# Plasmodium falciparum PF3D7_0720100, Pre-rRNA-processing protein ESF2, putative

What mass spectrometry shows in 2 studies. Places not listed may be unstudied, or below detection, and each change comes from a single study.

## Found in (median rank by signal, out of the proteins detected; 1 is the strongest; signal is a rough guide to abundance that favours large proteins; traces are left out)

cultured cells [#2300 of 3500 (1 study)]

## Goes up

GID2 knockout vs wild type [Plasmodium falciparum parasites in cultured human red blood cells, whole cell lysate]: 1.9x (n=5)
DPL deletion vs wild type, day 9 [Plasmodium falciparum IGP2 gametocytes in cultured human red blood cells]: 1.6x (n=4)